## Streptavidin capture of BioID2-labelled proteins near Emc6 versus Sbh1 in Saccharomyces cerevisiae

BioID2 is a small promiscuous biotin ligase that attaches biotin to lysines of proteins within a few nanometres of the protein it is fused to, so streptavidin capture after labelling recovers neighbours, including ones that touch the bait only briefly. Yeast expressing BioID2-HA fused to Emc6, a subunit of the ER membrane protein complex (EMC) that inserts transmembrane segments, were grown with biotin and the biotinylated proteins were pulled down under stringent SDS washes. The comparison strain carried the same fusion on Sbh1, the beta subunit of the Sec61 translocon in the ER membrane.

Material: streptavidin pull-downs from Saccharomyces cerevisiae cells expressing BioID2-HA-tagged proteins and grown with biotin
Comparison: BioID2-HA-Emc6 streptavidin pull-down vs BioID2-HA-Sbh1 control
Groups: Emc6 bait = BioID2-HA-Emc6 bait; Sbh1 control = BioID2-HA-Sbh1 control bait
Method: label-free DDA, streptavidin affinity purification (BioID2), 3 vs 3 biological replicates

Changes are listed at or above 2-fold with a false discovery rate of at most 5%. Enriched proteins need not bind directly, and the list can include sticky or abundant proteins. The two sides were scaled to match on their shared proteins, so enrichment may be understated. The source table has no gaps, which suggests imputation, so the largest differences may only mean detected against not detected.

Of 791 proteins compared, 1 was enriched.

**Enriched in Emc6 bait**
gene_name,accession,protein,factor
EMC4,P53073,ER membrane protein complex subunit 4,17x

EMC4, another subunit of the insertase complex, is clearly labelled more by the Emc6 fusion. BioID2 is relatively weak at 30 °C, the growth temperature for yeast, which limits how many neighbours it marks.